IL6ST (Interleukin-6 receptor subunit beta) in Homo sapiens (entries 1 to 194 of 388)

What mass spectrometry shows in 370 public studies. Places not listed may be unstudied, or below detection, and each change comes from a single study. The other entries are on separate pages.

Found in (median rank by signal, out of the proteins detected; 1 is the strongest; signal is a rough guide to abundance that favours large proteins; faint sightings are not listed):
- amniotic fluid [#380 of 1700 (2 studies, 370 to 380)]
- cerebrospinal fluid [#260 of 820 (26 studies, middle half 200 to 330)]
- uterine fluid [#520 of 2400 (1 study)]
- urine [#410 of 1300 (10 studies, middle half 290 to 530)]
- semen [#350 of 720 (1 study)]
- LM2 cells [#1100 of 7400 (1 study)]
- RCC4 cells [#1100 of 6300 (1 study)]
- gingival fibroblasts (Homo sapiens with Human alphaherpesvirus 1) [#960 of 5200 (1 study)]
- saliva [#390 of 820 (2 studies, 380 to 400)]
- lung microvascular endothelial cells [#970 of 4600 (1 study)]
- aqueous humor [#400 of 780 (5 studies, 120 to 440)]
- OVCAR-8 cells [#1100 of 6000 (1 study)]
- bronchoalveolar lavage fluid [#640 of 1900 (4 studies, 420 to 2200)]
- blood plasma [#380 of 650 (10 studies, middle half 340 to 440)]
- IMR-90 cells [#1400 of 7500 (1 study)]
- trophectoderm stem cells [#920 of 3000 (1 study)]
- dermal lymphatic endothelial cells [#1200 of 4600 (1 study)]
- liver endothelial cells [#1700 of 8400 (1 study)]
- aortic endothelial cells [#1500 of 6100 (2 studies, 1200 to 1700)]
- cytotrophoblast progenitor cells [#1000 of 2900 (1 study)]
- blood outgrowth endothelial cells [#1800 of 8300 (1 study)]
- pericytes (Homo sapiens with Human immunodeficiency virus 1 with Severe acute respiratory syndrome coronavirus 2) [#1600 of 6500 (1 study)]
- tumor pericytes [#1500 of 5600 (1 study)]
- kidney endothelial cells [#1900 of 8500 (1 study)]
- HFFF-TERT fibroblasts (Homo sapiens with human cytomegalovirus) [#1600 of 5800 (1 study)]
- endothelial cells [#1400 of 4300 (1 study)]
- pericytes (Homo sapiens with Severe acute respiratory syndrome coronavirus 2) [#1700 of 6500 (1 study)]
- brain endothelial cells [#1900 of 8500 (1 study)]
- induced hepatocytes [#1600 of 5900 (1 study)]
- lung endothelial cells [#2000 of 8500 (1 study)]
- melanoma cells [#1900 of 7400 (1 study)]
- hepatic stellate cells [#1700 of 6400 (1 study)]
- skin fibroblasts [#1800 of 6500 (2 studies, 1400 to 2200)]
- Ewing sarcoma cells [#2000 of 7300 (1 study)]
- cholangiocytes [#2000 of 7500 (1 study)]
- choroid plexus organoids [#1900 of 6300 (1 study)]
- pericytes [#1900 of 6500 (1 study)]
- cardiac endothelial cells [#2200 of 8400 (1 study)]
- A549-ACE2 cells (Homo sapiens with Severe acute respiratory syndrome-related coronavirus) [#1800 of 5700 (1 study)]
- dermal microvascular endothelial cells [#2000 of 6700 (2 studies, 1400 to 2500)]
- valve interstitial cells [#2100 of 7600 (1 study)]
- astrocytes (Homo sapiens with Human immunodeficiency virus 1 with Severe acute respiratory syndrome coronavirus 2) [#1900 of 5600 (1 study)]
- Caco-2 cells [#2100 of 6800 (3 studies, 400 to 4200)]
- coronary artery smooth muscle cells [#1500 of 3600 (2 studies, 1500 to 1600)]
- astrocytes (Homo sapiens with Severe acute respiratory syndrome coronavirus 2) [#1900 of 5600 (1 study)]
- A549-ACE2 cells [#2000 of 5700 (1 study)]
- A549-ACE2 cells (Homo sapiens with Severe acute respiratory syndrome coronavirus 2) [#2000 of 5700 (1 study)]
- H226 cells [#1500 of 3100 (1 study)]
- GAMG cells [#2300 of 7000 (2 studies, 2200 to 2300)]
- lentoid bodies [#2500 of 8700 (1 study)]
- foreskin fibroblasts [#1900 of 5100 (2 studies, 1500 to 2400)]
- liver sinusoidal endothelial cells [#2300 of 6800 (1 study)]
- HFFF2 cells [#2200 of 6700 (1 study)]
- bone marrow mesenchymal progenitor cells [#1600 of 3500 (1 study)]
- BT-549 cells [#2300 of 7000 (3 studies, 1300 to 2800)]
- brain microvascular endothelial cells [#1900 of 4900 (5 studies, 1000 to 2700)]
- fibroblasts [#2400 of 7200 (2 studies, 2300 to 2500)]
- HUVEC [#2300 of 6300 (6 studies, 720 to 5400)]
- astrocytes [#2000 of 4800 (2 studies, 2000 to 2100)]
- LX-2 cells [#2500 of 7300 (2 studies, 2300 to 2700)]
- blood platelets [#1900 of 4100 (1 study)]
- HFFF-TERT fibroblasts (Homo sapiens with Human betaherpesvirus 5) [#2400 of 6200 (1 study)]
- breast [#2600 of 7300 (1 study)]
- peripheral blood AML blasts [#2300 of 5500 (1 study)]
- VL-17A cells [#2400 of 6100 (1 study)]
- SF188 cells [#1600 of 2800 (1 study)]
- iPSC-derived endothelial cells [#2600 of 6700 (1 study)]
- granulosa cells [#2000 of 4000 (4 studies, 1700 to 3100)]
- cultured adipocytes [#2500 of 6000 (1 study)]
- umbilical vein endothelial cells [#2500 of 5900 (3 studies, 1500 to 3300)]
- mesangial cells [#2700 of 6800 (1 study)]
- placenta barrier model [#2800 of 7000 (1 study)]
- Tig120 fibroblasts [#2000 of 3500 (1 study)]
- Calu-3 cells [#2900 of 7400 (1 study)]
- thoracic aorta [#2900 of 6800 (1 study)]
- coronary artery endothelial cells [#2400 of 4800 (1 study)]
- endothelial colony forming cells [#3200 of 8300 (1 study)]
- aortic smooth muscle cells [#2600 of 5300 (1 study)]
- Hs 578T cells [#2600 of 5600 (2 studies, 2500 to 2800)]
- cancer-associated fibroblasts [#2900 of 6700 (2 studies, 2100 to 3700)]
- skeletal muscle myotubes [#2100 of 3400 (2 studies, 1700 to 2400)]
- MDA-MB-231 cells [#2800 of 6200 (15 studies, middle half 2400 to 3900)]
- HUVEC-CS cells [#2800 of 5900 (1 study)]
- hepatic progenitor cells [#2100 of 3400 (1 study)]
- fibroblasts (Homo sapiens with Human betaherpesvirus 5) [#3000 of 6900 (1 study)]
- Calu-3 cells (Homo sapiens with Severe acute respiratory syndrome coronavirus 2) [#3200 of 7400 (1 study)]
- proximal tubular epithelial cells [#3000 of 6400 (1 study)]
- HT-1080 cells [#3400 of 8200 (3 studies, 2200 to 4500)]
- KGN cells [#2400 of 4100 (1 study)]
- peripheral blood leukemia cells [#2800 of 5600 (2 studies, 1800 to 3900)]
- SU.86.86 cells [#3400 of 7900 (1 study)]
- heart left ventricle [#2800 of 5300 (2 studies, 1000 to 4500)]
- hTERT RPE-1 cells [#3400 of 7800 (2 studies)]
- platelets [#2100 of 3100 (1 study)]
- hepatocyte-like cells [#2200 of 3300 (1 study)]
- renal proximal tubular epithelial cells (Homo sapiens with BK polyomavirus) [#3400 of 7500 (1 study)]
- temporal artery [#2500 of 4200 (1 study)]
- renal proximal tubular epithelial cells [#3400 of 7500 (1 study)]
- dermal fibroblasts [#2900 of 5400 (6 studies, 480 to 4400)]
- HepG2 cells [#3500 of 7800 (9 studies, middle half 2800 to 4300)]
- kidney tubular epithelial cells [#3900 of 9200 (1 study)]
- HFFF-TERT fibroblasts [#3300 of 6900 (2 studies, 2800 to 3900)]
- TIG-3 cells [#3300 of 6700 (1 study)]
- keratinocytes [#2900 of 4900 (1 study)]
- Huh7 cells [#3700 of 8200 (5 studies, 1700 to 4700)]
- iPSC-derived astrocytes [#3400 of 6900 (2 studies, 2700 to 4100)]
- osteoblasts [#3500 of 7100 (1 study)]
- T47D cells [#3500 of 6900 (1 study)]
- SCaBER cells [#3100 of 5400 (1 study)]
- HFF-1 cells [#3600 of 7200 (2 studies, 2800 to 4400)]
- mesenchymal stem cells [#3400 of 6300 (1 study)]
- Panc 10.05 cells [#3100 of 5500 (1 study)]
- cardiac fibroblasts [#2700 of 3900 (1 study)]
- occipital artery [#2800 of 4200 (1 study)]
- synovial membrane [#3600 of 7000 (1 study)]
- PANC-1 cells [#3700 of 7200 (4 studies, 1800 to 5600)]
- SNU-387 cells [#3500 of 6300 (2 studies, 2300 to 4700)]
- MD55A3 cells [#3800 of 7700 (1 study)]
- breast tumor [#3100 of 4900 (1 study)]
- PEO1 cells [#3500 of 6300 (1 study)]
- A549 cells [#3900 of 7400 (13 studies, middle half 3100 to 4900)]
- NCI-H660 cells [#4400 of 9500 (1 study)]
- Huh7 cells (Homo sapiens with SARS coronavirus) [#3700 of 6500 (1 study)]
- 1321N1 cells [#4800 of 11000 (1 study)]
- H4 cells [#3300 of 5100 (1 study)]
- embryoid bodies [#3200 of 4700 (1 study)]
- DKFZ-BT66 cells [#3500 of 5700 (1 study)]
- K029A cells [#3700 of 6300 (1 study)]
- SUM159PT cells [#3700 of 6200 (2 studies, 3300 to 4200)]
- articular chondrocytes [#4000 of 7200 (1 study)]
- ARPE-19 cells [#4300 of 8300 (1 study)]
- brain [#3400 of 5100 (1 study)]
- A549-hACE2 cells [#3900 of 6700 (1 study)]
- OV231 cells [#4100 of 7200 (1 study)]
- MM.1S cells [#4300 of 7600 (2 studies, 3600 to 4900)]
- A549-hACE2 cells (Homo sapiens with Severe acute respiratory syndrome coronavirus 2) [#4000 of 6700 (1 study)]
- U2OS cells [#4400 of 8000 (1 study)]
- PNT1A cells [#3600 of 5300 (1 study)]
- MFM223 and MDA-MB-231 cells [#4100 of 6900 (1 study)]
- bone marrow mesenchymal stem cells [#3700 of 5500 (2 studies, 2700 to 4700)]
- anterior lens capsule [#3700 of 5500 (1 study)]
- MDA-MB-468 cells [#5200 of 11000 (1 study)]
- SNU-423 cells [#4100 of 6600 (1 study)]
- MelJuSo cells [#4100 of 6700 (1 study)]
- WM239A cells [#4300 of 7200 (1 study)]
- A375 cells [#4200 of 6800 (3 studies, 2700 to 5400)]
- KM12L4a cells [#3900 of 5600 (1 study)]
- BJ-5ta cells [#4100 of 6400 (1 study)]
- SK-N-BE(2) cells [#4500 of 7600 (1 study)]
- KYSE-270 cells [#4700 of 8300 (1 study)]
- Flp-In 293 cells [#4600 of 7700 (1 study)]
- cultured breast cell line [#4400 of 6900 (1 study)]
- liver [#4600 of 7500 (2 studies, 4500 to 4600)]
- peripheral blood mononuclear cells [#4400 of 6600 (1 study)]
- iPSC-derived retinal pigment epithelium [#4700 of 7600 (1 study)]
- prefrontal cortex [#5000 of 8500 (1 study)]
- PC-3 cells [#4700 of 7600 (3 studies, 4100 to 5500)]
- AsPC-1 cells [#4500 of 6700 (1 study)]
- iPSC-derived macrophages [#5300 of 9100 (1 study)]
- HFFF2 cells (Homo sapiens with Human betaherpesvirus 5) [#4600 of 6800 (1 study)]
- GSC456 glioblastoma stem cells [#4800 of 7000 (1 study)]
- OECM-1 cells [#4700 of 6700 (1 study)]
- SK-MEL-28 cells [#6000 of 11000 (1 study)]
- COR-L24 cells [#5300 of 8500 (1 study)]
- 1BR3-hTERT cells [#5000 of 7400 (1 study)]
- VCaP cells [#4900 of 7100 (1 study)]
- PSN1 cells [#5600 of 8900 (1 study)]
- iPSC-derived astrocytes (Homo sapiens with JC polyomavirus) [#5200 of 7600 (1 study)]
- trophectoderm-like cells [#5600 of 8600 (1 study)]
- A549 cells (Homo sapiens with Influenza A virus) [#5700 of 8800 (2 studies, 5400 to 6000)]
- MCF7 cells [#5600 of 8300 (1 study)]
- SH-SY5Y cells [#5700 of 8400 (1 study)]
- iPSC-derived neural cells [#5700 of 8300 (1 study)]
- HCT116 cells [#6100 of 9000 (1 study)]
- head and neck squamous cell carcinoma tumor [#6200 of 9200 (1 study)]

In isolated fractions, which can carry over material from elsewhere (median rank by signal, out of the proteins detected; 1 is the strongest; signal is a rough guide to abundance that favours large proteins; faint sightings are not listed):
- HFFF-TERT fibroblasts, cell surface [#70 of 1900 (2 studies, 58 to 82)]
- plasma cells, cell surface [#130 of 3500 (1 study)]
- pancreatic stellate cells, cell surface [#140 of 1800 (1 study)]
- MRC-5 cells, membranes [#180 of 2800 (1 study)]
- myoblasts, membranes [#250 of 3000 (1 study)]
- hippocampus, RIPA buffer extract [#320 of 4200 (1 study)]
- cerebrospinal fluid, depleted of abundant proteins [#200 of 1400 (2 studies, 160 to 240)]
- OVCAR-8 cells, cell surface [#210 of 1300 (1 study)]
- HEK293T cells, lysosomes [#290 of 2600 (1 study)]
- cerebrospinal fluid, bead-enriched fraction [#190 of 880 (1 study)]
- HaCaT cells, cell surface [#220 of 1100 (1 study)]
- blood plasma, perchloric acid-soluble fraction [#180 of 660 (1 study)]
- trophectoderm stem cells, extracellular vesicles [#330 of 2300 (1 study)]
- MIA PaCa-2 cells, cell surface [#300 of 1300 (1 study)]
- blood plasma, depleted of abundant proteins [#350 of 1900 (6 studies, 97 to 570)]
- PANC-1 cells, culture medium [#290 of 1200 (1 study)]
- PANC-1 cells, cell surface [#320 of 1400 (1 study)]
- fibroblasts, culture medium [#300 of 1300 (1 study)]
- myeloma cell lines, cell surface [#250 of 850 (1 study)]